## Integrator complex subunit 6 (INTS6), Homo sapiens [Q9UL03] (entries 1 to 192 of 385)

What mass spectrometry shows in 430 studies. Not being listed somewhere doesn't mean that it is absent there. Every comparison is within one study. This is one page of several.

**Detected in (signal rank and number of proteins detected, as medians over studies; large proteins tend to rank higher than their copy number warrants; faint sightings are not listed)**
  T-REx-293 cells; no. 930 of 8900 (1 study)
  D283 Med cells; no. 1000 of 9600 (1 study)
  JJN-3 cells; no. 1400 of 8400 (1 study)
  cultured breast cell line; no. 1500 of 6900 (1 study)
  K029A cells; no. 1700 of 6600 (1 study)
  RC-K8 cells; no. 1900 of 7800 (1 study)
  OCI-Ly1 cells; no. 1900 of 7900 (1 study)
  T-ALL cells; no. 1900 of 7500 (1 study)
  NCI-H929 cells; no. 2000 of 8500 (1 study)
  KYSE-270 cells; no. 2100 of 8300 (1 study)
  cancer cell lines; no. 2000 of 6900 (2 studies, 1900 to 2100)
  NALM-6 cells; no. 2200 of 8100 (1 study)
  A549 cells (Homo sapiens with Simian adenovirus Y25 with Severe acute respiratory syndrome coronavirus 2); no. 2000 of 6400 (1 study)
  OVCAR-8 cells; no. 2000 of 6000 (1 study)
  HLE-B3 cells; no. 1800 of 4600 (1 study)
  SUM159PT cells; no. 2100 of 6400 (3 studies, 1900 to 2900)
  Huh7 cells (Homo sapiens with MERS coronavirus); no. 2200 of 6900 (1 study)
  fibroblasts (Homo sapiens with Murine respirovirus); no. 2300 of 7300 (1 study)
  KM12 cells; no. 2200 of 6700 (1 study)
  prostate cancer cells; no. 2500 of 8400 (2 studies, 650 to 4400)
  Flp-In T-REx 293 cells; no. 2500 of 8300 (1 study)
  N/TERT-1 keratinocytes; no. 2300 of 6900 (1 study)
  fibroblasts (Homo sapiens with Human betaherpesvirus 5); no. 2300 of 6900 (1 study)
  T47D cells; no. 2200 of 5900 (3 studies, 1700 to 4300)
  TIG-3 cells; no. 2300 of 6700 (1 study)
  LP-1 cells; no. 2600 of 8100 (1 study)
  skeletal muscle fibers; no. 1600 of 3200 (1 study)
  giant cell tumor of bone cells; no. 2400 of 7000 (1 study)
  MDA-MB-231-LM2 cells; no. 2200 of 5600 (1 study)
  MEL202 R625G-DEG cells; no. 2700 of 7900 (1 study)
  SU.86.86 cells; no. 2700 of 7900 (1 study)
  intestine; no. 1600 of 2600 (1 study)
  SNU-C5 cells (Homo sapiens with Escherichia coli); no. 2900 of 9100 (1 study)
  SW1463 cells; no. 2900 of 8600 (1 study)
  bone marrow mesenchymal stem cells; no. 2600 of 7100 (1 study)
  osteosarcoma cells; no. 2600 of 7100 (1 study)
  urothelial cells (Homo sapiens with BK polyomavirus); no. 2700 of 7500 (1 study)
  HT-1080 cells; no. 2900 of 8500 (2 studies, 2500 to 3300)
  HFFF-TERT fibroblasts (Homo sapiens with human cytomegalovirus); no. 2400 of 5800 (1 study)
  SEM cells; no. 2900 of 8100 (1 study)
  embryonic stem cells; no. 2800 of 8000 (4 studies, 1200 to 4200)
  fibroblasts; no. 2700 of 7300 (3 studies, 2300 to 3800)
  TEX cells; no. 2600 of 6800 (1 study)
  cancer-associated fibroblasts; no. 2600 of 6700 (2 studies, 2300 to 3000)
  NCI-H1568 cells; no. 2700 of 7200 (1 study)
  NCI-H2030 cells; no. 2600 of 6200 (1 study)
  iPSC-derived neural cells; no. 3000 of 8300 (1 study)
  urothelial cells; no. 2800 of 7500 (1 study)
  HFFF-TERT fibroblasts (Homo sapiens with Human betaherpesvirus 5); no. 2700 of 7000 (2 studies, 2500 to 3000)
  OPM-2 cells; no. 2900 of 8100 (1 study)
  iPSC-derived midbrain progenitor cells; no. 2700 of 6700 (1 study)
  LS1034 cells; no. 2900 of 7900 (1 study)
  T2 cells; no. 2300 of 4700 (1 study)
  TT cells; no. 3000 of 8100 (1 study)
  Merkel cell carcinoma xenograft tumor (Homo sapiens with Mus musculus); no. 3500 of 11000 (1 study)
  CD8+ T cell clones; no. 1800 of 2800 (1 study)
  THP-1 macrophages; no. 2800 of 7100 (1 study)
  kidney tubular epithelial cells; no. 3200 of 9200 (1 study)
  renal proximal tubular epithelial cells; no. 2900 of 7500 (1 study)
  SNU-C5 cells; no. 3000 of 8000 (1 study)
  ARPE-19 cells; no. 3100 of 8300 (1 study)
  fibroblasts (Homo sapiens with human cytomegalovirus); no. 2800 of 6600 (1 study)
  renal proximal tubular epithelial cells (Homo sapiens with BK polyomavirus); no. 3000 of 7500 (1 study)
  SK-BR-3 cells; no. 2600 of 5600 (1 study)
  MCF7 and T47D cells; no. 3000 of 7400 (1 study)
  CD4+ T cells; no. 3100 of 7700 (2 studies, 3000 to 3200)
  BE(2)-C cells; no. 3000 of 7400 (1 study)
  PEO1 cells; no. 2800 of 6300 (1 study)
  LM2 cells; no. 3000 of 7400 (1 study)
  PSN1 cells; no. 3300 of 8900 (1 study)
  COR-L24 cells; no. 3300 of 8500 (1 study)
  hESC-derived organoids; no. 3000 of 7200 (1 study)
  THP-1 macrophages (Homo sapiens with Vaccinia virus); no. 3000 of 7200 (1 study)
  SK-MEL-2 cells; no. 2900 of 6600 (1 study)
  LS180 cells; no. 3800 of 11000 (1 study)
  lentoid bodies; no. 3400 of 8700 (1 study)
  osteoblasts; no. 3100 of 7100 (1 study)
  HFFF-TERT fibroblasts; no. 3000 of 6900 (2 studies, 2700 to 3400)
  skin tumor; no. 3000 of 6500 (1 study)
  MIA PaCa-2 cells; no. 3000 of 6800 (5 studies, 1100 to 3400)
  THP-1 cells; no. 2600 of 5000 (6 studies, 1500 to 3300)
  SNU-423 cells; no. 3000 of 6600 (1 study)
  AML cells; no. 2800 of 5800 (2 studies, 2100 to 3600)
  NCI-H660 cells; no. 3600 of 9500 (1 study)
  GSC456 glioblastoma stem cells; no. 3100 of 7000 (1 study)
  OV231 cells; no. 3200 of 7200 (1 study)
  colon organoids; no. 3200 of 7500 (1 study)
  HFFF-TERT fibroblasts (Homo sapiens with Vaccinia virus); no. 3100 of 6900 (2 studies, 2700 to 3500)
  SK-N-BE(2) cells (Homo sapiens with Human alphaherpesvirus 3); no. 2800 of 5600 (1 study)
  AsPC-1 cells; no. 3100 of 6700 (1 study)
  iPSC-derived endothelial cells; no. 3100 of 6700 (1 study)
  Huh7 cells (Homo sapiens with SARS coronavirus); no. 3000 of 6500 (1 study)
  2-cell embryo; no. 3000 of 6100 (1 study)
  HCT116 cells; no. 3100 of 6700 (19 studies, middle half 3000 to 3700)
  liver sinusoidal endothelial cells; no. 3200 of 6800 (1 study)
  MCF-7 cells; no. 3200 of 7000 (14 studies, middle half 2900 to 3700)
  GP2d cells; no. 3000 of 6200 (1 study)
  HL-60 cells; no. 2900 of 5500 (4 studies, 1100 to 3300)
  colorectal cancer organoids; no. 3100 of 6300 (2 studies, 2700 to 3500)
  Panc 10.05 cells; no. 2900 of 5500 (1 study)
  Hep3B2.1-7 cells; no. 3100 of 6600 (1 study)
  SW480 cells; no. 3400 of 7900 (5 studies, 3200 to 4200)
  embryoid bodies; no. 3300 of 7200 (1 study)
  germinal vesicle oocytes; no. 3000 of 6000 (1 study)
  ME-1 cells; no. 3000 of 5800 (1 study)
  SK-MEL-28 cells; no. 4100 of 11000 (1 study)
  MOLM-13 cells; no. 3000 of 5800 (3 studies, 1300 to 4200)
  VCaP cells; no. 3300 of 7100 (1 study)
  PL-21 cells; no. 3000 of 5700 (1 study)
  WaGa cells (Homo sapiens with Merkel cell polyomavirus); no. 2600 of 4200 (1 study)
  SH-SY5Y cells; no. 3500 of 8000 (10 studies, middle half 3000 to 4300)
  cultured cancer cells; no. 3600 of 8300 (1 study)
  BJ-5ta cells; no. 3200 of 6400 (1 study)
  OCI-AML3 cells; no. 2700 of 4500 (2 studies, 1900 to 3500)
  MKL-1 cells (Homo sapiens with Merkel cell polyomavirus); no. 2500 of 3900 (1 study)
  Ishikawa cells; no. 3300 of 6800 (1 study)
  Ewing sarcoma xenograft tumors (Homo sapiens with Mus musculus); no. 3000 of 5600 (1 study)
  BT-20 cells; no. 3600 of 8100 (1 study)
  C-28/I2 cells; no. 2500 of 3800 (1 study)
  A375R cells; no. 3000 of 5600 (1 study)
  Kasumi-1 cells; no. 2700 of 4500 (2 studies, 2000 to 3400)
  NB4 cells; no. 3100 of 6000 (1 study)
  neural progenitor cells; no. 3500 of 7500 (2 studies)
  OV81.2 cells; no. 3500 of 7200 (1 study)
  blastocyst; no. 3100 of 5800 (1 study)
  lymphoma cell lines; no. 3900 of 9100 (1 study)
  SCC13 cells; no. 2700 of 4400 (1 study)
  ML-2 cells; no. 3100 of 5800 (1 study)
  CD34+ hematopoietic stem/progenitor cells; no. 3400 of 7000 (1 study)
  iPSC-derived cardiomyocytes; no. 3800 of 8600 (2 studies, 3600 to 4000)
  MM.1S cells; no. 3400 of 7000 (3 studies, 2400 to 4800)
  Huh7 cells; no. 3700 of 7900 (6 studies, 1400 to 5400)
  OCI-AML5 cells; no. 3200 of 5900 (1 study)
  A-498 cells; no. 3600 of 7400 (1 study)
  EOL-1 cells; no. 3200 of 5900 (1 study)
  glioma stem cells; no. 3800 of 8500 (2 studies, 3500 to 4200)
  AGS cells; no. 3000 of 5300 (3 studies, 2900 to 5200)
  22Rv1 cells; no. 3200 of 6000 (4 studies, 2500 to 4700)
  granulosa cells; no. 2800 of 4600 (1 study)
  RS4;11 cells; no. 3200 of 5800 (1 study)
  1321N1 cells; no. 4400 of 11000 (1 study)
  MelJuSo cells; no. 3400 of 6700 (1 study)
  SaOS-2 cells; no. 3500 of 7000 (1 study)
  Ramos cells; no. 3400 of 6600 (1 study)
  MEG-01 cells; no. 3600 of 7300 (2 studies, 3300 to 3900)
  HaCaT cells; no. 3900 of 8400 (3 studies, 3500 to 5400)
  OVCAR-3 cells; no. 4000 of 8700 (2 studies, 2600 to 5300)
  JeKo-1 cells; no. 3200 of 5500 (1 study)
  iPSC-derived cardioids; no. 2900 of 4600 (1 study)
  Jurkat cells; no. 3500 of 6800 (11 studies, middle half 2700 to 3900)
  Huh7 cells (Homo sapiens with Severe acute respiratory syndrome coronavirus 2); no. 3700 of 7600 (1 study)
  PLB-985 cells; no. 3300 of 5900 (1 study)
  KG-1a cells; no. 3300 of 6000 (1 study)
  A549 cells (Homo sapiens with Human adenovirus C serotype 5); no. 3200 of 5600 (1 study)
  A549 cells; no. 3700 of 7500 (14 studies, middle half 3500 to 4500)
  U-87 MG cells; no. 3800 of 7900 (2 studies, 3000 to 4600)
  AML blasts; no. 3300 of 5800 (2 studies, 3200 to 3300)
  bronchial epithelial cells (Homo sapiens with Severe acute respiratory syndrome-related coronavirus); no. 3200 of 5400 (1 study)
  1BR3-hTERT cells; no. 3700 of 7400 (1 study)
  NB1 cells; no. 3900 of 8300 (2 studies, 2500 to 5300)
  induced pluripotent stem cells; no. 3800 of 7800 (12 studies, middle half 2700 to 4500)
  A1847 cells; no. 2900 of 4400 (1 study)
  SK-N-BE(2) cells; no. 3500 of 6600 (2 studies, 2700 to 4300)
  143B cells; no. 2900 of 4500 (1 study)
  SW620 cells; no. 3600 of 6800 (3 studies, 2900 to 4000)
  OCI-AML2 cells; no. 3200 of 5200 (2 studies, 2900 to 3400)
  A431 cells; no. 3900 of 8000 (2 studies, 3700 to 4100)
  blood neutrophils; no. 3100 of 5000 (1 study)
  iPSC-derived macrophages; no. 4200 of 9100 (1 study)
  RKO cells; no. 3700 of 7000 (5 studies, 3100 to 4200)
  A375 cells; no. 3400 of 6200 (10 studies, middle half 2900 to 4300)
  SET-2 cells; no. 3400 of 5900 (1 study)
  HEK293 cells; no. 3900 of 7700 (17 studies, middle half 3300 to 4800)
  cervical squamous cell carcinoma cells; no. 3500 of 6300 (1 study)
  A549 cells (Homo sapiens with Influenza A virus); no. 4100 of 8800 (2 studies, 2300 to 6000)
  gastric cancer cell lines; no. 3800 of 7500 (1 study)
  liver; no. 3600 of 6500 (4 studies, 2300 to 4500)
  THP-1 cells (Homo sapiens with Semliki Forest virus); no. 3100 of 4900 (1 study)
  SIG-M5 cells; no. 3400 of 5800 (1 study)
  SK-MEL-147 cells; no. 4000 of 8000 (1 study)
  UT-7 cells; no. 3400 of 5900 (1 study)
  H441 cells; no. 4000 of 7700 (2 studies, 3900 to 4000)
  KCNR cells; no. 4200 of 8700 (1 study)
  mobilized peripheral blood CD34+ cells; no. 4100 of 8300 (1 study)
  MM6 cells; no. 3500 of 5900 (1 study)
  U-937 cells; no. 3700 of 6500 (2 studies, 3200 to 4100)
  BT-549 cells; no. 3900 of 7200 (2 studies, 3100 to 4600)
  bronchial epithelial cells; no. 3400 of 5500 (1 study)
  leukemic stem/progenitor cells; no. 4000 of 7800 (1 study)
  iPSC-derived neurons; no. 4000 of 7500 (4 studies, 3100 to 5500)
  pancreatic cancer cells; no. 3500 of 5900 (2 studies, 2600 to 4400)
  AMO-1 cells; no. 3300 of 5300 (1 study)